## NCU00742, Glycerol-3-phosphate dehydrogenase in Neurospora crassa [Q7SED6]

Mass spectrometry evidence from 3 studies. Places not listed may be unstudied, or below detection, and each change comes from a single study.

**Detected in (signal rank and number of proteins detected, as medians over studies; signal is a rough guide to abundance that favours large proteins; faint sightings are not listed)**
- mycelium  rank 670 of 3600 (1 study)
- conidia  rank 740 of 3600 (1 study)
- cultured cells  rank 770 of 3200 (2 studies, 550 to 980)